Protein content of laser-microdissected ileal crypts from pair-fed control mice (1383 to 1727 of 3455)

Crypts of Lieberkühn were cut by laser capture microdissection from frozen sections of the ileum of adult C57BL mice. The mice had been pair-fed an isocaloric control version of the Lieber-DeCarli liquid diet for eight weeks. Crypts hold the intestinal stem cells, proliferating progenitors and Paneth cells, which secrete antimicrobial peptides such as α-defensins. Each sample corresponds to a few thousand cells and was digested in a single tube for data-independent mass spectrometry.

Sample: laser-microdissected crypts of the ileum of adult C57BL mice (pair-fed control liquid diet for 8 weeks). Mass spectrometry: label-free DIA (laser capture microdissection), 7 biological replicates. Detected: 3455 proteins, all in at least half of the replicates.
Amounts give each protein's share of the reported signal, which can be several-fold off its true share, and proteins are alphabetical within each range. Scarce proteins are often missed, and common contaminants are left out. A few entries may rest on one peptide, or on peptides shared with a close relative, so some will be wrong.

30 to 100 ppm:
Gene,Protein
Abcb10,"ATP-binding cassette sub-family B member 10, mitochondrial"
Abcc3,ATP-binding cassette sub-family C member 3
Abcf1,ATP-binding cassette sub-family F member 1
Abcf3,ATP-binding cassette sub-family F member 3
Abhd12,Lysophosphatidylserine lipase ABHD12
Abhd16a,Phosphatidylserine lipase ABHD16A
Abhd6,Monoacylglycerol lipase ABHD6
Abi1,Abl interactor 1
Abr,Active breakpoint cluster region-related protein
Acadm,"Medium-chain specific acyl-CoA dehydrogenase, mitochondrial"
Acbd3,Golgi resident protein GCP60
Acsf2,"Medium-chain acyl-CoA ligase ACSF2, mitochondrial"
Agpat2,1-acyl-sn-glycerol-3-phosphate acyltransferase beta
Agpat3,1-acyl-sn-glycerol-3-phosphate acyltransferase gamma
Agrn,Agrin
Akap12,A-kinase anchor protein 12
Akap9,A-kinase anchor protein 9
Aldh9a1,4-trimethylaminobutyraldehyde dehydrogenase
Amfr,E3 ubiquitin-protein ligase AMFR
Amy2a5,Pancreatic alpha-amylase 2a5
Ankfy1,Rabankyrin-5
Anp32a,Acidic leucine-rich nuclear phosphoprotein 32 family member A
Anp32b,Acidic leucine-rich nuclear phosphoprotein 32 family member B
Ap1s1,AP-1 complex subunit sigma-1A
Ap2b1,AP-2 complex subunit beta
Ap3d1,AP-3 complex subunit delta-1
Ap3m1,AP-3 complex subunit mu-1
Aqr,RNA helicase aquarius
Araf,Serine/threonine-protein kinase A-Raf
Arfgap3,ADP-ribosylation factor GTPase-activating protein 3
Arfgef1,Brefeldin A-inhibited guanine nucleotide-exchange protein 1
Arhgdia,Rho GDP-dissociation inhibitor 1
Arhgef1,Rho guanine nucleotide exchange factor 1
Arid3b,AT-rich interactive domain-containing protein 3B
Armc8,Armadillo repeat-containing protein 8
Arpc2,Actin-related protein 2/3 complex subunit 2
Asb6,Ankyrin repeat and SOCS box protein 6
Atp2a1,Sarcoplasmic/endoplasmic reticulum calcium ATPase 1
Atp2b4,Plasma membrane calcium-transporting ATPase 4
Atp6v0a1,V-type proton ATPase 116 kDa subunit a 1
Aup1,Lipid droplet-regulating VLDL assembly factor AUP1
Bet1l,BET1-like protein
Bop1,Ribosome biogenesis protein BOP1
Brix1,Ribosome biogenesis protein BRX1 homolog
Bysl,Bystin
Bzw2,eIF5-mimic protein 1
C4b,Complement C4-B
C5ar1,C5a anaphylatoxin chemotactic receptor 1
Cachd1,VWFA and cache domain-containing protein 1
Capza1,F-actin-capping protein subunit alpha-1
Casp7,Caspase-7
Cast,Calpastatin
Cdc23,Cell division cycle protein 23 homolog
Cdc42bpb,Serine/threonine-protein kinase MRCK beta
Chp1,Calcineurin B homologous protein 1
Chuk,Inhibitor of nuclear factor kappa-B kinase subunit alpha
Cip2a,Protein CIP2A
Ckb,Creatine kinase B-type
Cnn1,Calponin-1
Cog3,Conserved oligomeric Golgi complex subunit 3
Cog6,Conserved oligomeric Golgi complex subunit 6
Cog7,Conserved oligomeric Golgi complex subunit 7
Col14a1,Collagen alpha-1(XIV) chain
Comt,Catechol O-methyltransferase
Comtd1,Catechol O-methyltransferase domain-containing protein 1
Coro1b,Coronin-1B
Coro2a,Coronin-2A
Cox15,Heme A synthase COX15
Cs,"Citrate synthase, mitochondrial"
Cspg4,Chondroitin sulfate proteoglycan 4
Cstf2,Cleavage stimulation factor subunit 2
Cwc22,Pre-mRNA-splicing factor CWC22 homolog
Cxadr,Coxsackievirus and adenovirus receptor homolog
Cyp4b1,Cytochrome P450 4B1
D17h6s53e,Uncharacterized protein C6orf47 homolog
Dcaf10,DDB1- and CUL4-associated factor 10
Dctn2,Dynactin subunit 2
Ddx10,Probable ATP-dependent RNA helicase DDX10
Ddx6,Probable ATP-dependent RNA helicase DDX6
Dennd4c,DENN domain-containing protein 4C
Dgka,Diacylglycerol kinase alpha
Dhcr7,7-dehydrocholesterol reductase
Dkc1,H/ACA ribonucleoprotein complex subunit DKC1
Dnah12,Dynein axonemal heavy chain 12
Dnajc1,DnaJ homolog subfamily C member 1
Dnajc3,DnaJ homolog subfamily C member 3
Dnm2,Dynamin-2
Dpf2,Zinc finger protein ubi-d4
Dpysl2,Dihydropyrimidinase-related protein 2
Dynll2,"Dynein light chain 2, cytoplasmic"
Ecpas,Proteasome adapter and scaffold protein ECM29
Edc4,Enhancer of mRNA-decapping protein 4
Efnb1,Ephrin-B1
Eif3f,Eukaryotic translation initiation factor 3 subunit F
Eif5b,Eukaryotic translation initiation factor 5B
Emc4,ER membrane protein complex subunit 4
Eno1,Alpha-enolase
Ephb2,Ephrin type-B receptor 2
Eps15,Epidermal growth factor receptor substrate 15
Etfa,"Electron transfer flavoprotein subunit alpha, mitochondrial"
Exosc10,Exosome complex component 10
Fads1,Acyl-CoA (8-3)-desaturase
Fam234a,Protein FAM234A
Fam98b,Protein FAM98B
Fcgrt,IgG receptor FcRn large subunit p51
Fip1l1,Pre-mRNA 3'-end-processing factor FIP1
Fkbp4,Peptidyl-prolyl cis-trans isomerase FKBP4
Flot2,Flotillin-2
Fundc2,FUN14 domain-containing protein 2
G6pdx,Glucose-6-phosphate 1-dehydrogenase X
Gar1,H/ACA ribonucleoprotein complex subunit 1
Gimap4,GTPase IMAP family member 4
Git1,ARF GTPase-activating protein GIT1
Gne,Bifunctional UDP-N-acetylglucosamine 2-epimerase/N-acetylmannosamine kinase
Gnl3l,Guanine nucleotide-binding protein-like 3-like protein
Golga7,Golgin subfamily A member 7
Golt1b,Vesicle transport protein GOT1B
Gpc4,Glypican-4
Gphn,Gephyrin
Gpr89,Golgi pH regulator
Gpx1,Glutathione peroxidase 1
Gpx3,Glutathione peroxidase 3
Gsn,Gelsolin
Gsto1,Glutathione S-transferase omega-1
Gtf2b,Transcription initiation factor IIB
Gtf2i,General transcription factor II-I
Gtpbp1,GTP-binding protein 1
Gzma,Granzyme A
Hacd2,Very-long-chain (3R)-3-hydroxyacyl-CoA dehydratase 2
Hexb,Beta-hexosaminidase subunit beta
Hmgn5,High mobility group nucleosome-binding domain-containing protein 5
Hnrnpdl,Heterogeneous nuclear ribonucleoprotein D-like
Hook1,Protein Hook homolog 1
Hspa12a,Heat shock 70 kDa protein 12A
Hspa4,Heat shock 70 kDa protein 4
Huwe1,E3 ubiquitin-protein ligase HUWE1
Idh3g,"Isocitrate dehydrogenase [NAD] subunit gamma 1, mitochondrial"
Ifih1,Interferon-induced helicase C domain-containing protein 1
Igtp,Immunity-related GTPase family M protein 3
Impa2,Inositol monophosphatase 2
Impdh2,Inosine-5'-monophosphate dehydrogenase 2
Inpp5f,Phosphatidylinositide phosphatase SAC2
Ipo7,Importin-7
Irf2bp1,Interferon regulatory factor 2-binding protein 1
Isyna1,Inositol-3-phosphate synthase 1
Itga5,Integrin alpha-5
Itpr1,"Inositol 1,4,5-trisphosphate-gated calcium channel ITPR1"
Itsn1,Intersectin-1
Kank2,KN motif and ankyrin repeat domain-containing protein 2
Kctd12,BTB/POZ domain-containing protein KCTD12
Khdrbs1,"KH domain-containing, RNA-binding, signal transduction-associated protein 1"
Klc4,Kinesin light chain 4
Kpna2,Importin subunit alpha-1
Krtcap2,Dolichyl-diphosphooligosaccharide--protein glycosyltransferase subunit KCP2
Ktn1,Kinectin
Lemd3,Inner nuclear membrane protein Man1
Lgals3bp,Galectin-3-binding protein
Lgals6,Galectin-6
Lims1,LIM and senescent cell antigen-like-containing domain protein 1
Lmf2,Lipase maturation factor 2
Lnpk,Endoplasmic reticulum junction formation protein lunapark
Loxhd1,Lipoxygenase homology domain-containing protein 1
Lrrc1,Leucine-rich repeat-containing protein 1
Ltbp1,Latent-transforming growth factor beta-binding protein 1
Man1b1,"Endoplasmic reticulum mannosyl-oligosaccharide 1,2-alpha-mannosidase"
Map3k9,Mitogen-activated protein kinase kinase kinase 9
Mat2a,S-adenosylmethionine synthase isoform type-2
Mcm7,DNA replication licensing factor MCM7
Mep1a,Meprin A subunit alpha
Mgat1,"Alpha-1,3-mannosyl-glycoprotein 2-beta-N-acetylglucosaminyltransferase"
Micu1,"Calcium uptake protein 1, mitochondrial"
Mmp7,Matrilysin
Mrpl4,Large ribosomal subunit protein uL4m
Mtap,S-methyl-5'-thioadenosine phosphorylase
Mtch1,Mitochondrial carrier homolog 1
Mtor,Serine/threonine-protein kinase mTOR
Mttp,Microsomal triglyceride transfer protein large subunit
Myo1e,Unconventional myosin-Ie
Naca,"Nascent polypeptide-associated complex subunit alpha, muscle-specific form"
Ncapd2,Condensin complex subunit 1
Ncbp1,Nuclear cap-binding protein subunit 1
Nceh1,Neutral cholesterol ester hydrolase 1
Ndc1,Nucleoporin NDC1
Nelfcd,Negative elongation factor D
Nhp2,H/ACA ribonucleoprotein complex subunit 2
Niban2,Protein Niban 2
Nifk,MKI67 FHA domain-interacting nucleolar phosphoprotein
Nipsnap2,Protein NipSnap homolog 2
Nmi,N-myc-interactor
Nod2,Nucleotide-binding oligomerization domain-containing protein 2
Npc1l1,NPC1-like intracellular cholesterol transporter 1
Nr3c1,Glucocorticoid receptor
Nsf,Vesicle-fusing ATPase
Nup214,Nuclear pore complex protein Nup214
Nup85,Nuclear pore complex protein Nup85
Nup98,Nuclear pore complex protein Nup98-Nup96
Ociad2,OCIA domain-containing protein 2
Odr4,Protein odr-4 homolog
Orc5,Origin recognition complex subunit 5
Otub1,Ubiquitin thioesterase OTUB1
Oxa1l,Mitochondrial inner membrane protein OXA1L
P01756,Ig heavy chain V region MOPC 104E
Pa2g4,Proliferation-associated protein 2G4
Paf1,RNA polymerase II-associated factor 1 homolog
Palld,Palladin
Pbrm1,Protein polybromo-1
Pck2,"Phosphoenolpyruvate carboxykinase [GTP], mitochondrial"
Pcyox1,Prenylcysteine oxidase 1
Pdcd11,Protein RRP5 homolog
Pde4dip,Myomegalin
Pdlim3,PDZ and LIM domain protein 3
Pelp1,"Proline-, glutamic acid- and leucine-rich protein 1"
Pfdn1,Prefoldin subunit 1
Pgk1,Phosphoglycerate kinase 1
Pi4ka,Phosphatidylinositol 4-kinase alpha
Pigt,GPI-anchor transamidase component PIGT
Pisd,"Phosphatidylserine decarboxylase proenzyme, mitochondrial"
Plekha6,Pleckstrin homology domain-containing family A member 6
Pmm2,Phosphomannomutase 2
Pnpla6,Patatin-like phospholipase domain-containing protein 6
Ppic,Peptidyl-prolyl cis-trans isomerase C
Ppp2r2a,Serine/threonine-protein phosphatase 2A 55 kDa regulatory subunit B alpha isoform
Prelp,Prolargin
Prkacb,cAMP-dependent protein kinase catalytic subunit beta
Prkca,Protein kinase C alpha type
Prodh,"Proline dehydrogenase 1, mitochondrial"
Prss2,Anionic trypsin-2
Psen1,Presenilin-1
Psma5,Proteasome subunit alpha type-5
Pstpip1,Proline-serine-threonine phosphatase-interacting protein 1
Ptcd3,Small ribosomal subunit protein mS39
Ptk7,Inactive tyrosine-protein kinase 7
Ptpra,Receptor-type tyrosine-protein phosphatase alpha
Pygb,"Glycogen phosphorylase, brain form"
Q6PIU9,Uncharacterized protein FLJ45252 homolog
Q9D7E4,UPF0449 protein C19orf25 homolog
Rab17,Ras-related protein Rab-17
Rabac1,Prenylated Rab acceptor protein 1
Rap2c,Ras-related protein Rap-2c
Rbbp6,E3 ubiquitin-protein ligase RBBP6
Rbbp7,Histone-binding protein RBBP7
Rbm17,Splicing factor 45
Rbm47,RNA-binding protein 47
Rbmxl1,"RNA binding motif protein, X-linked-like-1"
Rdh14,Retinol dehydrogenase 14
Rfc1,Replication factor C subunit 1
Rnf185,E3 ubiquitin-protein ligase RNF185
Rnf20,E3 ubiquitin-protein ligase BRE1A
Rnf40,E3 ubiquitin-protein ligase BRE1B
Rnpep,Aminopeptidase B
Rock1,Rho-associated protein kinase 1
Rpl35,Large ribosomal subunit protein uL29
Rpp30,Ribonuclease P protein subunit p30
Rpp38,Ribonuclease P protein subunit p38
Rps6ka1,Ribosomal protein S6 kinase alpha-1
Rras,Ras-related protein R-Ras
Rrp12,RRP12-like protein
Rusf1,RUS family member 1
Sco1,"Protein SCO1 homolog, mitochondrial"
Scyl2,SCY1-like protein 2
Sec24a,Protein transport protein Sec24A
Sec62,Translocation protein SEC62
Septin2,Septin-2
Septin4,Septin-4
Septin8,Septin-8
Serpina1d,Alpha-1-antitrypsin 1-4
Sf3a3,Splicing factor 3A subunit 3
Shtn1,Shootin-1
Slc12a4,Solute carrier family 12 member 4
Slc12a9,Solute carrier family 12 member 9
Slc25a15,Mitochondrial ornithine transporter 1
Slc25a35,Solute carrier family 25 member 35
Slc25a51,Mitochondrial nicotinamide adenine dinucleotide transporter SLC25A51
Slc26a3,Chloride anion exchanger
Slc44a1,Choline transporter-like protein 1
Slc44a4,Choline transporter-like protein 4
Slc4a4,Electrogenic sodium bicarbonate cotransporter 1
Slc5a1,Sodium/glucose cotransporter 1
Slc5a4a,Solute carrier family 5 member 4A
Slfn9,Schlafen family member 9
Smad2/Smad3/Smad9,Mothers against decapentaplegic homolog 2
Smarcc1,SWI/SNF complex subunit SMARCC1
Smarcc2,SWI/SNF complex subunit SMARCC2
Smarcd2,SWI/SNF-related matrix-associated actin-dependent regulator of chromatin subfamily D member 2
Smarce1,SWI/SNF-related matrix-associated actin-dependent regulator of chromatin subfamily E member 1
Smtn,Smoothelin
Smurf1,E3 ubiquitin-protein ligase SMURF1
Sntb2,Beta-2-syntrophin
Snx6,Sorting nexin-6
Snx9,Sorting nexin-9
Spag9,C-Jun-amino-terminal kinase-interacting protein 4
Spata7,Spermatogenesis-associated protein 7 homolog
Sppl2a,Signal peptide peptidase-like 2A
Spr,Sepiapterin reductase
Sqle,Squalene monooxygenase
Sri,Sorcin
Srsf3,Serine/arginine-rich splicing factor 3
Ssb,Lupus La protein homolog
Sucla2,"Succinate--CoA ligase [ADP-forming] subunit beta, mitochondrial"
Sumo2/Sumo3,Small ubiquitin-related modifier 2
Sun2,SUN domain-containing protein 2
Supt6h,Transcription elongation factor SPT6
Susd2,Sushi domain-containing protein 2
Syncrip,Heterogeneous nuclear ribonucleoprotein Q
Tagln2,Transgelin-2
Taldo1,Transaldolase
Tap2,Antigen peptide transporter 2
Thrap3,Thyroid hormone receptor-associated protein 3
Timm22,Mitochondrial import inner membrane translocase subunit Tim22
Timm29,Mitochondrial import inner membrane translocase subunit Tim29
Timm44,Mitochondrial import inner membrane translocase subunit TIM44
Tkfc,Triokinase/FMN cyclase
Tlk1,Serine/threonine-protein kinase tousled-like 1
Tmem165,Putative divalent cation/proton antiporter TMEM165
Tmem59,Transmembrane protein 59
Tmem87a,Transmembrane protein 87A
Tmt1b,Thiol S-methyltransferase TMT1B
Tomm5,Mitochondrial import receptor subunit TOM5 homolog
Tpi1,Triosephosphate isomerase
Tra2a,Transformer-2 protein homolog alpha
Trabd,TraB domain-containing protein
Tradd,Tumor necrosis factor receptor type 1-associated DEATH domain protein
Trim14,Tripartite motif-containing protein 14
Trpm4,Transient receptor potential cation channel subfamily M member 4
Tsn,Translin
Uba2,SUMO-activating enzyme subunit 2
Ube2j1,Ubiquitin-conjugating enzyme E2 J1
Ube2n,Ubiquitin-conjugating enzyme E2 N
Usp9x,Ubiquitin carboxyl-terminal hydrolase 9X
Utp20,Small subunit processome component 20 homolog
Utp6,U3 small nucleolar RNA-associated protein 6 homolog
Vip,VIP peptides
Vps18,Vacuolar protein sorting-associated protein 18 homolog
Vps4b,Vacuolar protein sorting-associated protein 4B
Vsig10,V-set and immunoglobulin domain-containing protein 10
Vwa5a,von Willebrand factor A domain-containing protein 5A
Vwf,von Willebrand factor
Wars1,"Tryptophan--tRNA ligase, cytoplasmic"
Wdr3,WD repeat-containing protein 3
Wdr43,WD repeat-containing protein 43
Xab2,Pre-mRNA-splicing factor SYF1
Xdh,Xanthine dehydrogenase/oxidase
Ywhab,14-3-3 protein beta/alpha
Zbtb7a,Zinc finger and BTB domain-containing protein 7A
Zcchc8,Zinc finger CCHC domain-containing protein 8